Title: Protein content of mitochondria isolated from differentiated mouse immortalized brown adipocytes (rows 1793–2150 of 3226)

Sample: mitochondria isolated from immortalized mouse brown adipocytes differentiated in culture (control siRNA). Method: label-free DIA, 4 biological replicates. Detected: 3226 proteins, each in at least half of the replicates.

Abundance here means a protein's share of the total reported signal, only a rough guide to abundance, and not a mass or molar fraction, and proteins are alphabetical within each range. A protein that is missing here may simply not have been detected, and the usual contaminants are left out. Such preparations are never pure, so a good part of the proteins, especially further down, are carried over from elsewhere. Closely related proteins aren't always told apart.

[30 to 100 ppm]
{"symbol": "Aars1", "protein": "Alanine--tRNA ligase, cytoplasmic"}
{"symbol": "Abcc4", "protein": "ATP-binding cassette sub-family C member 4"}
{"symbol": "Abcf3", "protein": "ATP-binding cassette sub-family F member 3"}
{"symbol": "Abi1", "protein": "Abl interactor 1"}
{"symbol": "Ablim1", "protein": "Actin-binding LIM protein 1"}
{"symbol": "Acox3", "protein": "Peroxisomal acyl-coenzyme A oxidase 3"}
{"symbol": "Actg2", "protein": "Actin, gamma-enteric smooth muscle"}
{"symbol": "Actr1b", "protein": "Beta-centractin"}
{"symbol": "Adam9", "protein": "Disintegrin and metalloproteinase domain-containing protein 9"}
{"symbol": "Adcy6", "protein": "Adenylate cyclase type 6"}
{"symbol": "Adgre5", "protein": "Adhesion G protein-coupled receptor E5"}
{"symbol": "Adpgk", "protein": "ADP-dependent glucokinase"}
{"symbol": "Agpat5", "protein": "1-acyl-sn-glycerol-3-phosphate acyltransferase epsilon"}
{"symbol": "Aldoc", "protein": "Fructose-bisphosphate aldolase C"}
{"symbol": "Alg10b", "protein": "Dol-P-Glc:Glc(2)Man(9)GlcNAc(2)-PP-Dol alpha-1,2-glucosyltransferase"}
{"symbol": "Alg5", "protein": "Dolichyl-phosphate beta-glucosyltransferase"}
{"symbol": "Alkbh7", "protein": "Alpha-ketoglutarate-dependent dioxygenase alkB homolog 7, mitochondrial"}
{"symbol": "Amfr", "protein": "E3 ubiquitin-protein ligase AMFR"}
{"symbol": "Ankfy1", "protein": "Rabankyrin-5"}
{"symbol": "Anxa4", "protein": "Annexin A4"}
{"symbol": "Ap1g1", "protein": "AP-1 complex subunit gamma-1"}
{"symbol": "Ap1m1", "protein": "AP-1 complex subunit mu-1"}
{"symbol": "Ap3d1", "protein": "AP-3 complex subunit delta-1"}
{"symbol": "Araf", "protein": "Serine/threonine-protein kinase A-Raf"}
{"symbol": "Arfip1", "protein": "Arfaptin-1"}
{"symbol": "Arhgef2", "protein": "Rho guanine nucleotide exchange factor 2"}
{"symbol": "Armcx3", "protein": "Armadillo repeat-containing X-linked protein 3"}
{"symbol": "Arpc1b", "protein": "Actin-related protein 2/3 complex subunit 1B"}
{"symbol": "Arpc5l", "protein": "Actin-related protein 2/3 complex subunit 5-like protein"}
{"symbol": "Atic", "protein": "Bifunctional purine biosynthesis protein ATIC"}
{"symbol": "Atp1b1", "protein": "Sodium/potassium-transporting ATPase subunit beta-1"}
{"symbol": "Atp6v0d1", "protein": "V-type proton ATPase subunit d 1"}
{"symbol": "Atp6v1c1", "protein": "V-type proton ATPase subunit C 1"}
{"symbol": "B3galt6", "protein": "Beta-1,3-galactosyltransferase 6"}
{"symbol": "B3glct", "protein": "Beta-1,3-glucosyltransferase"}
{"symbol": "B4galt1", "protein": "Beta-1,4-galactosyltransferase 1"}
{"symbol": "Bak1", "protein": "Bcl-2 homologous antagonist/killer"}
{"symbol": "Bax", "protein": "Apoptosis regulator BAX"}
{"symbol": "Baz2a", "protein": "Bromodomain adjacent to zinc finger domain protein 2A"}
{"symbol": "Blvrb", "protein": "Flavin reductase (NADPH)"}
{"symbol": "Bpnt1", "protein": "3'(2'),5'-bisphosphate nucleotidase 1"}
{"symbol": "Cacybp", "protein": "Calcyclin-binding protein"}
{"symbol": "Cad", "protein": "Multifunctional protein CAD"}
{"symbol": "Calr4", "protein": "Calreticulin"}
{"symbol": "Cand1", "protein": "Cullin-associated NEDD8-dissociated protein 1"}
{"symbol": "Cant1", "protein": "Soluble calcium-activated nucleotidase 1"}
{"symbol": "Cbx5", "protein": "Chromobox protein homolog 5"}
{"symbol": "Ccdc134", "protein": "Coiled-coil domain-containing protein 134"}
{"symbol": "Cd63", "protein": "CD63 antigen"}
{"symbol": "Cd82", "protein": "CD82 antigen"}
{"symbol": "Chd4", "protein": "Chromodomain-helicase-DNA-binding protein 4"}
{"symbol": "Chmp4b", "protein": "Charged multivesicular body protein 4b"}
{"symbol": "Clcc1", "protein": "Chloride channel CLIC-like protein 1"}
{"symbol": "Cltb", "protein": "Clathrin light chain B"}
{"symbol": "Cnot1", "protein": "CCR4-NOT transcription complex subunit 1"}
{"symbol": "Coa8", "protein": "Cytochrome c oxidase assembly factor 8"}
{"symbol": "Cope", "protein": "Coatomer subunit epsilon"}
{"symbol": "Cox10", "protein": "Protoheme IX farnesyltransferase, mitochondrial"}
{"symbol": "Cox16", "protein": "Cytochrome c oxidase assembly protein COX16 homolog, mitochondrial"}
{"symbol": "Cpt1a", "protein": "Carnitine O-palmitoyltransferase 1, liver isoform"}
{"symbol": "Cse1l", "protein": "Exportin-2"}
{"symbol": "Cttn", "protein": "Src substrate cortactin"}
{"symbol": "Cybc1", "protein": "Cytochrome b-245 chaperone 1"}
{"symbol": "Ddrgk1", "protein": "DDRGK domain-containing protein 1"}
{"symbol": "Ddx17", "protein": "Probable ATP-dependent RNA helicase DDX17"}
{"symbol": "Ddx3y", "protein": "ATP-dependent RNA helicase DDX3Y"}
{"symbol": "Degs1", "protein": "Sphingolipid delta(4)-desaturase DES1"}
{"symbol": "Denr", "protein": "Density-regulated protein"}
{"symbol": "Dhx15", "protein": "ATP-dependent RNA helicase DHX15"}
{"symbol": "Dipk1a", "protein": "Divergent protein kinase domain 1A"}
{"symbol": "Dmac2", "protein": "Distal membrane-arm assembly complex protein 2"}
{"symbol": "Dnajc10", "protein": "DnaJ homolog subfamily C member 10"}
{"symbol": "Dnajc8", "protein": "DnaJ homolog subfamily C member 8"}
{"symbol": "Dnajc9", "protein": "DnaJ homolog subfamily C member 9"}
{"symbol": "Dnase2", "protein": "Deoxyribonuclease-2-alpha"}
{"symbol": "Dock11", "protein": "Dedicator of cytokinesis protein 11"}
{"symbol": "Drg1", "protein": "Developmentally-regulated GTP-binding protein 1"}
{"symbol": "Dsp", "protein": "Desmoplakin"}
{"symbol": "Dut", "protein": "Deoxyuridine 5'-triphosphate nucleotidohydrolase"}
{"symbol": "Dynlrb1", "protein": "Dynein light chain roadblock-type 1"}
{"symbol": "Ecpas", "protein": "Proteasome adapter and scaffold protein ECM29"}
{"symbol": "Edc4", "protein": "Enhancer of mRNA-decapping protein 4"}
{"symbol": "Eea1", "protein": "Early endosome antigen 1"}
{"symbol": "Eif2ak2", "protein": "Interferon-induced, double-stranded RNA-activated protein kinase"}
{"symbol": "Eif3h", "protein": "Eukaryotic translation initiation factor 3 subunit H"}
{"symbol": "Eif3m", "protein": "Eukaryotic translation initiation factor 3 subunit M"}
{"symbol": "Eif5b", "protein": "Eukaryotic translation initiation factor 5B"}
{"symbol": "Elac2", "protein": "Zinc phosphodiesterase ELAC protein 2"}
{"symbol": "Elovl5", "protein": "Very long chain fatty acid elongase 5"}
{"symbol": "Emb", "protein": "Embigin"}
{"symbol": "Emc10", "protein": "ER membrane protein complex subunit 10"}
{"symbol": "Emc4", "protein": "ER membrane protein complex subunit 4"}
{"symbol": "Epb41", "protein": "Protein 4.1"}
{"symbol": "Epn2", "protein": "Epsin-2"}
{"symbol": "Ergic2", "protein": "Endoplasmic reticulum-Golgi intermediate compartment protein 2"}
{"symbol": "Erlec1", "protein": "Endoplasmic reticulum lectin 1"}
{"symbol": "Extl2", "protein": "Exostosin-like 2"}
{"symbol": "Fads1", "protein": "Acyl-CoA (8-3)-desaturase"}
{"symbol": "Fads3", "protein": "Fatty acid desaturase 3"}
{"symbol": "Fam20b", "protein": "Glycosaminoglycan xylosylkinase"}
{"symbol": "Fam98a", "protein": "Protein FAM98A"}
{"symbol": "Fastkd2", "protein": "FAST kinase domain-containing protein 2, mitochondrial"}
{"symbol": "Fis1", "protein": "Mitochondrial fission 1 protein"}
{"symbol": "Fkbp7", "protein": "Peptidyl-prolyl cis-trans isomerase FKBP7"}
{"symbol": "Flnc", "protein": "Filamin-C"}
{"symbol": "FRRS1", "protein": "Ferric-chelate reductase 1"}
{"symbol": "Fth1", "protein": "Ferritin heavy chain"}
{"symbol": "Ftl1", "protein": "Ferritin light chain 1"}
{"symbol": "Fubp1", "protein": "Far upstream element-binding protein 1"}
{"symbol": "Fubp3", "protein": "Far upstream element (FUSE) binding protein 3"}
{"symbol": "Fut8", "protein": "Alpha-(1,6)-fucosyltransferase"}
{"symbol": "Fxn", "protein": "Frataxin, mitochondrial"}
{"symbol": "Fxr2", "protein": "RNA-binding protein FXR2"}
{"symbol": "Fzd2", "protein": "Frizzled-2"}
{"symbol": "Galc", "protein": "Galactocerebrosidase"}
{"symbol": "Gatd1", "protein": "Glutamine amidotransferase-like class 1 domain-containing protein 1"}
{"symbol": "Ggcx", "protein": "Vitamin K-dependent gamma-carboxylase"}
{"symbol": "Glipr2", "protein": "Golgi-associated plant pathogenesis-related protein 1"}
{"symbol": "Glod4", "protein": "Glyoxalase domain-containing protein 4"}
{"symbol": "Gmps", "protein": "GMP synthase [glutamine-hydrolyzing]"}
{"symbol": "Gnao1", "protein": "Guanine nucleotide-binding protein G(o) subunit alpha"}
{"symbol": "Golga3", "protein": "Golgin subfamily A member 3"}
{"symbol": "Golga4", "protein": "Golgin subfamily A member 4"}
{"symbol": "Golga5", "protein": "Golgin subfamily A member 5"}
{"symbol": "Golim4", "protein": "Golgi integral membrane protein 4"}
{"symbol": "Gorab", "protein": "RAB6-interacting golgin"}
{"symbol": "Gorasp2", "protein": "Golgi reassembly-stacking protein 2"}
{"symbol": "Gosr2", "protein": "Golgi SNAP receptor complex member 2"}
{"symbol": "Gpx7", "protein": "Glutathione peroxidase 7"}
{"symbol": "Gramd4", "protein": "GRAM domain-containing protein 4"}
{"symbol": "Grtp1", "protein": "Growth hormone-regulated TBC protein 1"}
{"symbol": "Gspt1", "protein": "Eukaryotic peptide chain release factor GTP-binding subunit ERF3A"}
{"symbol": "Gtpbp8", "protein": "GTP-binding protein 8"}
{"symbol": "Gulp1", "protein": "PTB domain-containing engulfment adapter protein 1"}
{"symbol": "Gys1", "protein": "Glycogen [starch] synthase, muscle"}
{"symbol": "H1-3", "protein": "Histone H1.3"}
{"symbol": "Hcfc1", "protein": "Host cell factor 1"}
{"symbol": "Hdac1", "protein": "Histone deacetylase 1"}
{"symbol": "Hint1", "protein": "Adenosine 5'-monophosphoramidase HINT1"}
{"symbol": "Hoga1", "protein": "4-hydroxy-2-oxoglutarate aldolase, mitochondrial"}
{"symbol": "Hs2st1", "protein": "Heparan sulfate 2-O-sulfotransferase 1"}
{"symbol": "Hspa2", "protein": "Heat shock-related 70 kDa protein 2"}
{"symbol": "Hspa4", "protein": "Heat shock 70 kDa protein 4"}
{"symbol": "Htatsf1", "protein": "17S U2 SnRNP complex component HTATSF1"}
{"symbol": "Ifi204", "protein": "Interferon-activable protein 204"}
{"symbol": "Igf2bp1", "protein": "Insulin-like growth factor 2 mRNA-binding protein 1"}
{"symbol": "Igf2bp3", "protein": "Insulin-like growth factor 2 mRNA-binding protein 3"}
{"symbol": "Igf2r", "protein": "Cation-independent mannose-6-phosphate receptor"}
{"symbol": "Igsf8", "protein": "Immunoglobulin superfamily member 8"}
{"symbol": "Igtp", "protein": "Immunity-related GTPase family M protein 3"}
{"symbol": "Ikbip", "protein": "Inhibitor of nuclear factor kappa-B kinase-interacting protein"}
{"symbol": "Ipo5", "protein": "Importin-5"}
{"symbol": "Isca2", "protein": "Iron-sulfur cluster assembly 2 homolog, mitochondrial"}
{"symbol": "Itga7", "protein": "Integrin alpha-7"}
{"symbol": "Itpr1", "protein": "Inositol 1,4,5-trisphosphate-gated calcium channel ITPR1"}
{"symbol": "Jak1", "protein": "Tyrosine-protein kinase JAK1"}
{"symbol": "Jup", "protein": "Junction plakoglobin"}
{"symbol": "Kct2", "protein": "Keratinocyte-associated transmembrane protein 2"}
{"symbol": "Larp1", "protein": "La-related protein 1"}
{"symbol": "Lasp1", "protein": "LIM and SH3 domain protein 1"}
{"symbol": "Lclat1", "protein": "Lysocardiolipin acyltransferase 1"}
{"symbol": "Lmf1", "protein": "Lipase maturation factor 1"}
{"symbol": "Lonp2", "protein": "Lon protease homolog 2, peroxisomal"}
{"symbol": "Lsm14a", "protein": "Protein LSM14 homolog A"}
{"symbol": "Lsm4", "protein": "U6 snRNA-associated Sm-like protein LSm4"}
{"symbol": "Man1a2", "protein": "Mannosyl-oligosaccharide 1,2-alpha-mannosidase IB"}
{"symbol": "Man2b2", "protein": "Epididymis-specific alpha-mannosidase"}
{"symbol": "Map2k2", "protein": "Dual specificity mitogen-activated protein kinase kinase 2"}
{"symbol": "Map4", "protein": "Microtubule-associated protein 4"}
{"symbol": "Mcm4", "protein": "DNA replication licensing factor MCM4"}
{"symbol": "Mfsd10", "protein": "Major facilitator superfamily domain-containing protein 10"}
{"symbol": "Mgat1", "protein": "Alpha-1,3-mannosyl-glycoprotein 2-beta-N-acetylglucosaminyltransferase"}
{"symbol": "Mgll", "protein": "Monoglyceride lipase"}
{"symbol": "Mia2", "protein": "Melanoma inhibitory activity protein 2"}
{"symbol": "Mief1", "protein": "Mitochondrial dynamics protein MID51"}
{"symbol": "Mif", "protein": "Macrophage migration inhibitory factor"}
{"symbol": "Mocs1", "protein": "Molybdenum cofactor biosynthesis protein 1"}
{"symbol": "Mrpl42", "protein": "Large ribosomal subunit protein mL42"}
{"symbol": "Msrb2", "protein": "Methionine-R-sulfoxide reductase B2, mitochondrial"}
{"symbol": "Mta2", "protein": "Metastasis-associated protein MTA2"}
{"symbol": "Mtatp6", "protein": "ATP synthase F(0) complex subunit a"}
{"symbol": "Mthfs", "protein": "5-formyltetrahydrofolate cyclo-ligase"}
{"symbol": "Mto1", "protein": "5-taurinomethyluridine-[tRNA] synthase subunit MTO1, mitochondrial"}
{"symbol": "Mtrf1l", "protein": "Peptide chain release factor 1-like, mitochondrial"}
{"symbol": "Mtrfr", "protein": "Mitochondrial translation release factor in rescue"}
{"symbol": "Mtx3", "protein": "Metaxin"}
{"symbol": "Naa25", "protein": "N-alpha-acetyltransferase 25, NatB auxiliary subunit"}
{"symbol": "Naaa", "protein": "N-acylethanolamine-hydrolyzing acid amidase"}
{"symbol": "Napg", "protein": "Gamma-soluble NSF attachment protein"}
{"symbol": "Ncam1", "protein": "Neural cell adhesion molecule 1"}
{"symbol": "Ndrg1", "protein": "Protein NDRG1"}
{"symbol": "Ndrg3", "protein": "Protein NDRG3"}
{"symbol": "Ndufa4l2", "protein": "NADH dehydrogenase [ubiquinone] 1 alpha subcomplex subunit 4-like 2"}
{"symbol": "Ndufaf6", "protein": "NADH dehydrogenase (ubiquinone) complex I, assembly factor 6"}
{"symbol": "Ndufb7", "protein": "NADH dehydrogenase [ubiquinone] 1 beta subcomplex subunit 7"}
{"symbol": "Neo1", "protein": "Neogenin"}
{"symbol": "Nfib", "protein": "Nuclear factor 1 B-type"}
{"symbol": "Nmral1", "protein": "NmrA-like family domain-containing protein 1"}
{"symbol": "Noa1", "protein": "Nitric oxide-associated protein 1"}
{"symbol": "Nop10", "protein": "H/ACA ribonucleoprotein complex subunit 3"}
{"symbol": "Npr3", "protein": "Atrial natriuretic peptide receptor 3"}
{"symbol": "Nt5c3a", "protein": "Cytosolic 5'-nucleotidase 3A"}
{"symbol": "Nudc", "protein": "Nuclear migration protein nudC"}
{"symbol": "Nudt16l1", "protein": "Tudor-interacting repair regulator protein"}
{"symbol": "Nudt21", "protein": "Cleavage and polyadenylation specificity factor subunit 5"}
{"symbol": "Nudt7", "protein": "Peroxisomal coenzyme A diphosphatase NUDT7"}
{"symbol": "Nudt9", "protein": "ADP-ribose pyrophosphatase, mitochondrial"}
{"symbol": "Numa1", "protein": "Nuclear mitotic apparatus protein 1"}
{"symbol": "Nup155", "protein": "Nuclear pore complex protein Nup155"}
{"symbol": "Odr4", "protein": "Protein odr-4 homolog"}
{"symbol": "P33monox", "protein": "Putative monooxygenase p33MONOX"}
{"symbol": "Pdap1", "protein": "28 kDa heat- and acid-stable phosphoprotein"}
{"symbol": "Pdgfrb", "protein": "Platelet-derived growth factor receptor beta"}
{"symbol": "Pdp2", "protein": "[Pyruvate dehydrogenase [acetyl-transferring]]-phosphatase 2, mitochondrial"}
{"symbol": "Pds5b", "protein": "Sister chromatid cohesion protein PDS5 homolog B"}
{"symbol": "Pebp1", "protein": "Phosphatidylethanolamine-binding protein 1"}
{"symbol": "Pex13", "protein": "Peroxisomal membrane protein PEX13"}
{"symbol": "Pfkp", "protein": "ATP-dependent 6-phosphofructokinase, platelet type"}
{"symbol": "Pgs1", "protein": "CDP-diacylglycerol--glycerol-3-phosphate 3-phosphatidyltransferase, mitochondrial"}
{"symbol": "Pigt", "protein": "GPI-anchor transamidase component PIGT"}
{"symbol": "Pip4p2", "protein": "Type 2 phosphatidylinositol 4,5-bisphosphate 4-phosphatase"}
{"symbol": "Pmm2", "protein": "Phosphomannomutase 2"}
{"symbol": "Pnpla2", "protein": "Patatin-like phospholipase domain-containing protein 2"}
{"symbol": "Pnpla6", "protein": "Patatin-like phospholipase domain-containing protein 6"}
{"symbol": "Poglut2", "protein": "Protein O-glucosyltransferase 2"}
{"symbol": "Polrmt", "protein": "DNA-directed RNA polymerase, mitochondrial"}
{"symbol": "Ppih", "protein": "Peptidyl-prolyl cis-trans isomerase H"}
{"symbol": "Ppm1k", "protein": "Protein phosphatase Mn(2+)-dependent 1K"}
{"symbol": "Ppp1cb", "protein": "Serine/threonine-protein phosphatase PP1-beta catalytic subunit"}
{"symbol": "Prodh", "protein": "Proline dehydrogenase 1, mitochondrial"}
{"symbol": "Prpf8", "protein": "Pre-mRNA-processing-splicing factor 8"}
{"symbol": "Psip1", "protein": "PC4 and SFRS1-interacting protein"}
{"symbol": "Psma2", "protein": "Proteasome subunit alpha type-2"}
{"symbol": "Psmb6", "protein": "Proteasome subunit beta type-6"}
{"symbol": "Psmc1", "protein": "26S proteasome regulatory subunit 4"}
{"symbol": "Psmd13", "protein": "26S proteasome non-ATPase regulatory subunit 13"}
{"symbol": "Psmd14", "protein": "26S proteasome non-ATPase regulatory subunit 14"}
{"symbol": "Ptdss2", "protein": "Phosphatidylserine synthase 2"}
{"symbol": "Ptma", "protein": "Prothymosin alpha"}
{"symbol": "Ptp4a1", "protein": "Protein tyrosine phosphatase type IVA 1"}
{"symbol": "Ptpra", "protein": "Receptor-type tyrosine-protein phosphatase alpha"}
{"symbol": "Ptprf", "protein": "Receptor-type tyrosine-protein phosphatase F"}
{"symbol": "Pus1", "protein": "Pseudouridylate synthase 1 homolog"}
{"symbol": "Pxdn", "protein": "Peroxidasin homolog"}
{"symbol": "Rab12", "protein": "Ras-related protein Rab-12"}
{"symbol": "Rab23", "protein": "Ras-related protein Rab-23"}
{"symbol": "Rab24", "protein": "Ras-related protein Rab-24"}
{"symbol": "Rab33b", "protein": "Ras-related protein Rab-33B"}
{"symbol": "Rab34", "protein": "Ras-related protein Rab-34"}
{"symbol": "Rab3d", "protein": "Ras-related protein Rab-3D"}
{"symbol": "Rabac1", "protein": "Prenylated Rab acceptor protein 1"}
{"symbol": "Rad23b", "protein": "UV excision repair protein RAD23 homolog B"}
{"symbol": "Rala", "protein": "Ras-related protein Ral-A"}
{"symbol": "Raly", "protein": "RNA-binding protein Raly"}
{"symbol": "Ranbp1", "protein": "Ran-specific GTPase-activating protein"}
{"symbol": "Ranbp2", "protein": "E3 SUMO-protein ligase RanBP2"}
{"symbol": "Rbfa", "protein": "Putative ribosome-binding factor A, mitochondrial"}
{"symbol": "Rcn1", "protein": "Reticulocalbin-1"}
{"symbol": "Rdh11", "protein": "Retinol dehydrogenase 11"}
{"symbol": "Reep6", "protein": "Receptor expression-enhancing protein 6"}
{"symbol": "Rfc2", "protein": "Replication factor C subunit 2"}
{"symbol": "Rpa3", "protein": "Replication protein A 14 kDa subunit"}
{"symbol": "Rpl22l1", "protein": "Ribosomal protein eL22-like 1"}
{"symbol": "Rps6ka3", "protein": "Ribosomal protein S6 kinase alpha-3"}
{"symbol": "Rpusd3", "protein": "Mitochondrial mRNA pseudouridine synthase Rpusd3"}
{"symbol": "Rpusd4", "protein": "Pseudouridylate synthase RPUSD4, mitochondrial"}
{"symbol": "Rraga", "protein": "Ras-related GTP-binding protein A"}
{"symbol": "Rragc", "protein": "Ras-related GTP-binding protein C"}
{"symbol": "RtcA", "protein": "RNA 3'-terminal phosphate cyclase"}
{"symbol": "Safb", "protein": "Scaffold attachment factor B1"}
{"symbol": "Sars1", "protein": "Serine--tRNA ligase, cytoplasmic"}
{"symbol": "Sars2", "protein": "Serine--tRNA ligase, mitochondrial"}
{"symbol": "Sdf2", "protein": "Stromal cell-derived factor 2"}
{"symbol": "Sdf2l1", "protein": "Stromal cell-derived factor 2-like protein 1"}
{"symbol": "Sdhaf1", "protein": "Succinate dehydrogenase assembly factor 1, mitochondrial"}
{"symbol": "Sel1l", "protein": "Protein sel-1 homolog 1"}
{"symbol": "Sf1", "protein": "Splicing factor 1"}
{"symbol": "Sf3a2", "protein": "Splicing factor 3A subunit 2"}
{"symbol": "Sf3a3", "protein": "Splicing factor 3A subunit 3"}
{"symbol": "Sf3b3", "protein": "Splicing factor 3B subunit 3"}
{"symbol": "Sfxn2", "protein": "Sideroflexin-2"}
{"symbol": "Sh3bgrl3", "protein": "SH3 domain-binding glutamic acid-rich-like protein 3"}
{"symbol": "Sh3gl1", "protein": "Endophilin-A2"}
{"symbol": "Shoc2", "protein": "Leucine-rich repeat protein SHOC-2"}
{"symbol": "Sidt2", "protein": "SID1 transmembrane family member 2"}
{"symbol": "Slc12a7", "protein": "Solute carrier family 12 member 7"}
{"symbol": "Slc25a17", "protein": "Peroxisomal membrane protein PMP34"}
{"symbol": "Slc25a25", "protein": "Mitochondrial adenyl nucleotide antiporter SLC25A25"}
{"symbol": "Slc30a5", "protein": "Proton-coupled zinc antiporter SLC30A5"}
{"symbol": "Slc30a7", "protein": "Zinc transporter 7"}
{"symbol": "Slc35a3", "protein": "UDP-N-acetylglucosamine transporter"}
{"symbol": "Slc43a3", "protein": "Equilibrative nucleobase transporter 1"}
{"symbol": "Slc44a1", "protein": "Choline transporter-like protein 1"}
{"symbol": "Slc9a1", "protein": "Sodium/hydrogen exchanger 1"}
{"symbol": "Smarca5", "protein": "SWI/SNF-related matrix-associated actin-dependent regulator of chromatin subfamily A member 5"}
{"symbol": "Smc4", "protein": "Structural maintenance of chromosomes protein 4"}
{"symbol": "Smim12", "protein": "Small integral membrane protein 12"}
{"symbol": "Smpd2", "protein": "Sphingomyelin phosphodiesterase 2"}
{"symbol": "Smpd4", "protein": "Sphingomyelin phosphodiesterase 4"}
{"symbol": "Snrnp70", "protein": "U1 small nuclear ribonucleoprotein 70 kDa"}
{"symbol": "Snrpa", "protein": "U1 small nuclear ribonucleoprotein A"}
{"symbol": "Snrpa1", "protein": "U2 small nuclear ribonucleoprotein A'"}
{"symbol": "Snu13", "protein": "NHP2-like protein 1"}
{"symbol": "Specc1l", "protein": "Cytospin-A"}
{"symbol": "Srp14", "protein": "Signal recognition particle 14 kDa protein"}
{"symbol": "Srpk1", "protein": "SRSF protein kinase 1"}
{"symbol": "Srsf5", "protein": "Serine/arginine-rich splicing factor 5"}
{"symbol": "Ssb", "protein": "Lupus La protein homolog"}
{"symbol": "St13", "protein": "Hsc70-interacting protein"}
{"symbol": "Stard7", "protein": "StAR-related lipid transfer protein 7, mitochondrial"}
{"symbol": "Strn", "protein": "Striatin"}
{"symbol": "Stub1", "protein": "E3 ubiquitin-protein ligase CHIP"}
{"symbol": "Stxbp3", "protein": "Syntaxin-binding protein 3"}
{"symbol": "Tacc1", "protein": "Transforming acidic coiled-coil-containing protein 1"}
{"symbol": "Tafazzin", "protein": "Tafazzin"}
{"symbol": "Tapbpl", "protein": "Tapasin-related protein"}
{"symbol": "Tcea1", "protein": "Transcription elongation factor A protein 1"}
{"symbol": "Them6", "protein": "Protein THEM6"}
{"symbol": "Thnsl1", "protein": "Threonine synthase-like 1"}
{"symbol": "Thrap3", "protein": "Thyroid hormone receptor-associated protein 3"}
{"symbol": "Tial1", "protein": "Nucleolysin TIAR"}
{"symbol": "Tjp1", "protein": "Tight junction protein 1"}
{"symbol": "Tlcd1", "protein": "TLC domain-containing protein 1"}
{"symbol": "Tmed3", "protein": "Transmembrane emp24 domain-containing protein 3"}
{"symbol": "Tmem161a", "protein": "Transmembrane protein 161A"}
{"symbol": "Tmem168", "protein": "Transmembrane protein 168"}
{"symbol": "Tmem245", "protein": "Transmembrane protein 245"}
{"symbol": "Tmtc3", "protein": "Protein O-mannosyl-transferase TMTC3"}
{"symbol": "Tnks1bp1", "protein": "182 kDa tankyrase-1-binding protein"}
{"symbol": "Tomm40l", "protein": "Mitochondrial import receptor subunit TOM40B"}
{"symbol": "Tor1aip1", "protein": "Torsin-1A-interacting protein 1"}
{"symbol": "Tpp2", "protein": "Tripeptidyl-peptidase 2"}
{"symbol": "Trappc3", "protein": "Trafficking protein particle complex subunit 3"}
{"symbol": "Trappc8", "protein": "Trafficking protein particle complex 8"}
{"symbol": "Trim28", "protein": "Transcription intermediary factor 1-beta"}
{"symbol": "Trmt2a", "protein": "tRNA (uracil-5-)-methyltransferase homolog A"}
{"symbol": "Tstd3", "protein": "Thiosulfate sulfurtransferase/rhodanese-like domain-containing protein 3"}
{"symbol": "Ttc19", "protein": "Tetratricopeptide repeat protein 19, mitochondrial"}
{"symbol": "Tvp23b", "protein": "Golgi apparatus membrane protein TVP23 homolog B"}
{"symbol": "Txnip", "protein": "Thioredoxin-interacting protein"}
{"symbol": "Txnl1", "protein": "Thioredoxin-like protein 1"}
{"symbol": "U2af2", "protein": "Splicing factor U2AF 65 kDa subunit"}
{"symbol": "Uba1", "protein": "Ubiquitin-like modifier-activating enzyme 1"}
{"symbol": "Ube2d3", "protein": "Ubiquitin-conjugating enzyme E2 D3"}
{"symbol": "Ubr4", "protein": "E3 ubiquitin-protein ligase UBR4"}
{"symbol": "Ubxn1", "protein": "UBX domain-containing protein 1"}
{"symbol": "Uck1", "protein": "Uridine-cytidine kinase 1"}
{"symbol": "Ufsp2", "protein": "Ufm1-specific protease 2"}
{"symbol": "Uxs1", "protein": "UDP-glucuronic acid decarboxylase 1"}
{"symbol": "Vars1", "protein": "Valine--tRNA ligase"}
{"symbol": "Vcam1", "protein": "Vascular cell adhesion protein 1"}
{"symbol": "Vkorc1l1", "protein": "Vitamin K epoxide reductase complex subunit 1-like protein 1"}
{"symbol": "Vldlr", "protein": "Very low-density lipoprotein receptor"}
{"symbol": "Vma21", "protein": "Vacuolar ATPase assembly integral membrane protein Vma21"}
{"symbol": "Vma22", "protein": "Vacuolar ATPase assembly protein VMA22"}
{"symbol": "Vps18", "protein": "Vacuolar protein sorting-associated protein 18 homolog"}
{"symbol": "Wdr1", "protein": "WD repeat-containing protein 1"}
{"symbol": "Znf207", "protein": "BUB3-interacting and GLEBS motif-containing protein ZNF207"}